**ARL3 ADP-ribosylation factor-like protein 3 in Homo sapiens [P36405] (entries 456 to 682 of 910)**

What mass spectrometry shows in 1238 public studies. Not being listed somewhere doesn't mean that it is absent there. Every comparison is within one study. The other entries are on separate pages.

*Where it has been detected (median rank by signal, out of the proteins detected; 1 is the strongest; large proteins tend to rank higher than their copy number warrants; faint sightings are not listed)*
- lymphoblastoid cells: rank 1600 of 3600 (2 studies, 1300 to 1800)
- osteoblasts: rank 2200 of 7100 (1 study)
- adipose-derived stem cells: rank 1400 of 3100 (1 study)
- HepaRG cells: rank 1200 of 2200 (2 studies, 1100 to 1400)
- U937 cells: rank 1900 of 5400 (6 studies, 1100 to 2600)
- ERα-CALUX cells: rank 1800 of 4700 (1 study)
- THP-1 macrophages: rank 1900 of 5500 (7 studies, 880 to 3200)
- ovarian carcinoma: rank 1700 of 4400 (1 study)
- RPTEC/TERT1 cells: rank 1500 of 3300 (2 studies, 1200 to 1900)
- brown adipocytes: rank 1400 of 3100 (1 study)
- HFFF2 cells: rank 2100 of 6700 (1 study)
- lung adenocarcinoma cells: rank 2200 of 7100 (2 studies, 1900 to 2500)
- blood platelets: rank 1500 of 3200 (3 studies, 970 to 1800)
- prostate tumor orthograft (Homo sapiens with Mus musculus): rank 1400 of 2700 (1 study)
- K562 cells: rank 2100 of 6200 (17 studies, middle half 1700 to 2800)
- intestinal organoid monolayers (Homo sapiens with microbial community): rank 2100 of 6300 (1 study)
- IMR-32 cells: rank 1500 of 3200 (1 study)
- epidermis: rank 1400 of 2600 (1 study)
- Burkitt lymphoma tumor: rank 1900 of 4900 (1 study)
- LN-18 cells: rank 1300 of 2300 (1 study)
- anus: rank 1300 of 2600 (1 study)
- prostate tumor xenograft: rank 1000 of 1500 (1 study)
- carotid atherosclerotic plaque: rank 1800 of 4400 (1 study)
- Merkel cell carcinoma xenograft tumor (Homo sapiens with Mus musculus): rank 2800 of 11000 (1 study)
- skeletal muscle: rank 1500 of 3200 (5 studies, 720 to 1700)
- urine: rank 1200 of 2100 (2 studies, 1100 to 1400)
- OV231 cells: rank 2300 of 7200 (1 study)
- pancreas: rank 2100 of 6200 (3 studies, 1700 to 2300)
- breast: rank 2100 of 5900 (3 studies, 1200 to 2400)
- U251 cells: rank 2000 of 5400 (3 studies, 1400 to 2100)
- naive pluripotent stem cells: rank 1800 of 4300 (1 study)
- cytotrophoblast progenitor cells: rank 1500 of 2900 (1 study)
- melanoma: rank 2300 of 7300 (3 studies, 2000 to 3000)
- BT-474 cells: rank 2100 of 5800 (4 studies, 1000 to 2800)
- SNU-C5 cells: rank 2400 of 8000 (1 study)
- C1R cells: rank 1300 of 2200 (1 study)
- lung microvascular endothelial cells: rank 1900 of 4600 (1 study)
- SW480 and SW620 cells: rank 1700 of 3700 (1 study)
- glomerulus: rank 1200 of 1900 (3 studies, 1000 to 2500)
- Calu-3 cells (Homo sapiens with Severe acute respiratory syndrome coronavirus 2): rank 2400 of 7400 (4 studies, 2100 to 2500)
- A549-hACE2 cells: rank 2300 of 6700 (1 study)
- pancreatic stroma: rank 2000 of 5300 (1 study)
- A-498 cells: rank 2000 of 5300 (2 studies, 1600 to 2400)
- Calu-3 cells: rank 2400 of 7400 (2 studies, 2200 to 2600)
- UMRC-2 cells: rank 1400 of 2400 (1 study)
- HaCaT cells: rank 2100 of 5800 (5 studies, 980 to 3000)
- 293T cells: rank 2000 of 5400 (2 studies, 1500 to 2500)
- PL45 cells: rank 1400 of 2500 (1 study)
- LS1034 cells: rank 2500 of 7900 (1 study)
- DLD-1 cells: rank 1900 of 4600 (7 studies, 1200 to 2300)
- A549-hACE2 cells (Homo sapiens with Severe acute respiratory syndrome coronavirus 2): rank 2300 of 6700 (1 study)
- 786-O cells: rank 1300 of 2200 (1 study)
- LS174T cells: rank 1900 of 4700 (2 studies, 1900 to 2000)
- bone marrow stromal stem cells: rank 1700 of 3700 (1 study)
- Hs 766T cells: rank 1500 of 2700 (1 study)
- DAOY cells: rank 2200 of 5900 (2 studies, 1400 to 3000)
- iPSC-derived macrophages: rank 1900 of 4500 (4 studies, 860 to 3500)
- 293T cells (Homo sapiens with Severe acute respiratory syndrome coronavirus 2): rank 2500 of 7600 (1 study)
- meninges: rank 1500 of 2800 (2 studies, 1400 to 1600)
- enteroids: rank 2300 of 6300 (1 study)
- MUTZ-3 cells: rank 1900 of 4200 (1 study)
- myocardium: rank 1500 of 2800 (1 study)
- RC-K8 cells: rank 2500 of 7800 (1 study)
- BT-549 cells: rank 2200 of 5900 (4 studies, 1500 to 3000)
- prostate cancer cells: rank 2600 of 8400 (2 studies, 830 to 4400)
- left atrial appendage: rank 1400 of 2200 (1 study)
- primary hepatocytes: rank 2100 of 5400 (2 studies, 1900 to 2400)
- placenta: rank 1500 of 2500 (1 study)
- appendix: rank 1300 of 2000 (1 study)
- pancreatic tumor epithelium: rank 1600 of 3200 (1 study)
- skeletal muscle fibers: rank 1500 of 2800 (2 studies, 1100 to 2000)
- thyroid: rank 1300 of 1900 (1 study)
- kidney tubular epithelial cells: rank 2800 of 9200 (1 study)
- bronchial epithelial cells: rank 2000 of 4600 (2 studies, 1900 to 2100)
- fibroblasts (Homo sapiens with human cytomegalovirus): rank 2400 of 6600 (1 study)
- liver sinusoidal endothelial cells: rank 2400 of 6800 (1 study)
- ALL-SIL cells: rank 1700 of 3300 (1 study)
- MKN cells: rank 1400 of 2200 (1 study)
- right atrial appendage: rank 1900 of 3900 (1 study)
- LS180 cells: rank 3100 of 11000 (1 study)
- KM12 cells: rank 2200 of 5500 (2 studies, 2000 to 2400)
- keratinocytes: rank 1900 of 4000 (5 studies, 1200 to 2400)
- alveolar type 2 epithelial cells: rank 1500 of 2600 (1 study)
- colon: rank 2000 of 4600 (4 studies, 1400 to 2900)
- fibroblasts: rank 2400 of 6800 (5 studies, 840 to 3100)
- HPAF-II cells: rank 2100 of 4900 (1 study)
- hTERT-BJ-5ta fibroblasts: rank 1400 of 2300 (1 study)
- NCI-H838 cells: rank 1700 of 3100 (1 study)
- RKO cells: rank 2300 of 5900 (7 studies, 1600 to 3900)
- bronchial epithelial cells (Homo sapiens with Severe acute respiratory syndrome-related coronavirus): rank 2200 of 5400 (1 study)
- exocrine pancreas parenchyma: rank 2300 of 5900 (1 study)
- monocyte-derived macrophages: rank 2300 of 5800 (5 studies, 1900 to 2800)
- colon submucosa/wall: rank 1600 of 3000 (1 study)
- Huh1 cells: rank 2300 of 5900 (2 studies)
- tumor interstitial fluid: rank 1400 of 2200 (1 study)
- SUP-T1 cells: rank 1700 of 3100 (1 study)
- BT40 cells: rank 2100 of 4600 (1 study)
- MCF10A cells: rank 1800 of 3400 (9 studies, middle half 1600 to 2200)
- pancreatic neuroendocrine neoplasm: rank 2600 of 7000 (1 study)
- RPMI-8226 cells: rank 2400 of 6200 (2 studies, 1900 to 3000)
- exocrine pancreas: rank 2300 of 5800 (2 studies, 1800 to 2800)
- cultured cancer cells: rank 2800 of 8300 (1 study)
- AMO-1 cells: rank 1900 of 3900 (2 studies, 1000 to 2900)
- adipocytes: rank 1900 of 3700 (2 studies, 1800 to 1900)
- AML cells: rank 2300 of 5700 (3 studies, 1600 to 3200)
- HFFF2 cells (Homo sapiens with Human betaherpesvirus 5): rank 2600 of 6800 (1 study)
- TIG-3 cells: rank 2500 of 6700 (1 study)
- bronchial epithelial cells (Homo sapiens with Severe acute respiratory syndrome coronavirus 2): rank 2300 of 5400 (1 study)
- WM239A cells: rank 2600 of 7200 (1 study)
- T cells: rank 2100 of 4400 (5 studies, 1200 to 2400)
- Caco-2 cells (Homo sapiens with Severe acute respiratory syndrome coronavirus 2): rank 2200 of 5100 (4 studies, 1600 to 2700)
- hepatocytes: rank 1900 of 3800 (4 studies, 1600 to 2300)
- DKFZ-BT40 cells: rank 2400 of 5600 (1 study)
- NB4 cells: rank 2200 of 4900 (2 studies, 1800 to 2600)
- Huh7 cells (Homo sapiens with Severe acute respiratory syndrome coronavirus 2): rank 2400 of 5900 (2 studies, 1600 to 3300)
- GP2d cells: rank 2500 of 6200 (1 study)
- hematopoietic stem cells: rank 1900 of 3500 (1 study)
- T2 cells: rank 2200 of 4700 (1 study)
- ECRF24 cells: rank 1800 of 3300 (1 study)
- HSB-2 cells: rank 1800 of 3300 (1 study)
- HepG2 cells: rank 2600 of 6700 (17 studies, middle half 1600 to 3100)
- urothelial tumor cells: rank 1900 of 3700 (1 study)
- RS4;11 cells: rank 2400 of 5800 (1 study)
- HEL92.1.7 cells: rank 2400 of 5800 (1 study)
- HL-60 cells: rank 2400 of 5500 (4 studies, 1100 to 4000)
- tumor pericytes: rank 2400 of 5600 (1 study)
- CD34+ hematopoietic stem/progenitor cells: rank 2700 of 7000 (1 study)
- SW1463 cells: rank 3000 of 8600 (1 study)
- sputum: rank 1600 of 2600 (1 study)
- OCI-AML2 cells: rank 2400 of 5200 (2 studies, 1900 to 2800)
- liver: rank 2300 of 4800 (16 studies, middle half 2200 to 2500)
- skeletal muscle myotubes: rank 1900 of 3400 (2 studies, 1600 to 2200)
- 1BR3-hTERT cells: rank 2800 of 7400 (1 study)
- THP-1 cells: rank 2500 of 5900 (12 studies, middle half 2000 to 3100)
- colorectal adenoma: rank 2400 of 5200 (2 studies, 2100 to 2700)
- kidney tubules: rank 2400 of 5000 (1 study)
- tumor-associated macrophages: rank 2300 of 4700 (2 studies, 1400 to 3200)
- valve interstitial cells: rank 2900 of 7600 (1 study)
- blood neutrophils: rank 2100 of 4100 (5 studies, 330 to 2400)
- CD4+ CAR-T cells: rank 2400 of 5100 (1 study)
- OVCAR-8 cells: rank 2700 of 6300 (2 studies, 1900 to 3400)
- 3D bone model: rank 2000 of 3300 (1 study)
- gastric cancer cell lines: rank 2900 of 7500 (1 study)
- LM2 cells: rank 2900 of 7400 (1 study)
- Capan-2 cells: rank 2400 of 4900 (1 study)
- OE19 cells: rank 1900 of 3200 (1 study)
- HFF-1 cells (Homo sapiens with Human betaherpesvirus 5): rank 2400 of 5100 (1 study)
- vertebra: rank 2600 of 5700 (1 study)
- colon organoids: rank 2500 of 5400 (2 studies, 1500 to 3500)
- colorectal cancer organoids: rank 2700 of 6300 (2 studies)
- Caco-2 cells: rank 2500 of 5200 (5 studies, 1800 to 3600)
- NCI-H23 cells: rank 2500 of 5400 (2 studies, 1300 to 3800)
- craniopharyngioma: rank 2100 of 3600 (1 study)
- SEM cells: rank 3100 of 8100 (1 study)
- PEER cells: rank 2000 of 3400 (1 study)
- induced regulatory T cells: rank 2000 of 3500 (1 study)
- SD-1 cells: rank 2600 of 5700 (1 study)
- naive T cells: rank 2500 of 5400 (1 study)
- SCC61 cells: rank 2000 of 3300 (1 study)
- macrophages: rank 2200 of 3900 (1 study)
- intrahepatic cholangiocarcinoma cell lines: rank 1800 of 2700 (1 study)
- KG-1a cells: rank 2700 of 6000 (1 study)
- amniotic fluid cells: rank 1800 of 2700 (1 study)
- head and neck squamous cell carcinoma tumor: rank 3400 of 9200 (1 study)
- C-28/I2 cells: rank 2200 of 3800 (1 study)
- urothelial tumoroids: rank 2200 of 3800 (1 study)
- MOLT-4 cells: rank 2600 of 5600 (2 studies, 1800 to 3400)
- HSMM-C3 cells: rank 2300 of 4100 (1 study)
- Expi293F cells: rank 2100 of 3400 (1 study)
- cervical squamous cell carcinoma cells: rank 2800 of 6300 (1 study)
- memory T cells: rank 2700 of 5500 (1 study)
- Hs 578T cells: rank 2700 of 5600 (2 studies)
- ileum: rank 2100 of 3500 (1 study)
- tonsil: rank 2500 of 5000 (1 study)
- Huh7 cells (Homo sapiens with SARS coronavirus): rank 2900 of 6500 (1 study)
- bone marrow plasma cells: rank 2300 of 3900 (1 study)
- fibroblasts (Homo sapiens with Murine respirovirus): rank 3100 of 7300 (1 study)
- endothelial cells: rank 2400 of 4300 (1 study)
- mature monocyte-derived dendritic cells: rank 2300 of 3800 (1 study)
- mature monocyte-derived dendritic cells (Homo sapiens with human herpesvirus 2): rank 2300 of 3800 (1 study)
- KG-1 cells: rank 2900 of 6000 (1 study)
- MV4-11 cells: rank 3000 of 6700 (5 studies, 1300 to 4500)
- colon mucosa: rank 2300 of 3700 (4 studies, 2000 to 2600)
- renal proximal tubular epithelial cells (Homo sapiens with BK polyomavirus): rank 3200 of 7500 (1 study)
- NBL-S cells: rank 2300 of 3900 (1 study)
- nasal mucosa: rank 2400 of 4000 (1 study)
- SW48 cells: rank 2200 of 3400 (1 study)
- renal proximal tubular epithelial cells: rank 3300 of 7500 (1 study)
- 92-1 cells: rank 2000 of 2900 (1 study)
- meibomian gland carcinoma cells: rank 2300 of 3800 (1 study)
- patient-derived tumoroids: rank 3100 of 6600 (1 study)
- JSQ-3 cells: rank 2200 of 3300 (1 study)
- olfactory mucosa: rank 2200 of 3300 (1 study)
- astrocytes (Homo sapiens with Severe acute respiratory syndrome coronavirus 2): rank 2900 of 5600 (1 study)
- peripheral blood leukocytes: rank 2500 of 4100 (1 study)
- PEO1 cells: rank 3100 of 6300 (1 study)
- SW1990 cells: rank 3200 of 7000 (1 study)
- osteosarcoma cells: rank 3300 of 7100 (1 study)
- stratum corneum: rank 2300 of 3500 (1 study)
- skull: rank 2800 of 5100 (1 study)
- SNU-423 cells: rank 3200 of 6600 (1 study)
- HaCaT cells (Homo sapiens with Human alphaherpesvirus 1): rank 3000 of 5800 (1 study)
- HT-1080 cells: rank 3200 of 6600 (4 studies, 1300 to 3700)
- CD4+CCR6+ T cells: rank 2800 of 5000 (1 study)
- occipital artery: rank 2600 of 4200 (1 study)
- peripheral blood mononuclear cells: rank 3100 of 6100 (4 studies, 1600 to 3400)
- blood: rank 2300 of 3400 (1 study)
- C3A cells: rank 2300 of 3400 (1 study)
- GSC456 glioblastoma stem cells: rank 3300 of 7000 (1 study)
- TEX cells: rank 3300 of 6800 (1 study)
- CCRF-CEM cells: rank 2400 of 3600 (1 study)
- MOLT-16 cells: rank 2300 of 3400 (1 study)
- MM6 cells: rank 3100 of 5900 (1 study)
- monocyte-derived mature dendritic cells: rank 2500 of 3900 (1 study)
- Kasumi-1 cells: rank 2900 of 5200 (2 studies, 2900 to 3000)
- astrocytes (Homo sapiens with Human immunodeficiency virus 1 with Severe acute respiratory syndrome coronavirus 2): rank 3000 of 5600 (1 study)
- esophagus: rank 3200 of 5900 (2 studies, 2400 to 3900)
- jejunal mucosa: rank 3300 of 6400 (1 study)
- UT-7 cells: rank 3200 of 5900 (1 study)
- SKM-1 cells: rank 3200 of 6000 (1 study)
- CuFi-5 cells: rank 2500 of 3700 (1 study)
- SK-BR-3 cells: rank 3100 of 5700 (2 studies, 2600 to 3700)
- hepatic stellate cells: rank 3400 of 6400 (1 study)
- monocyte-derived mature dendritic cells (Homo sapiens with Human alphaherpesvirus 1): rank 2600 of 3900 (1 study)
- skin-derived mast cells: rank 2700 of 4100 (1 study)
- PL-21 cells: rank 3200 of 5700 (1 study)
- A549 cells (Homo sapiens with Human adenovirus C serotype 5): rank 3200 of 5600 (1 study)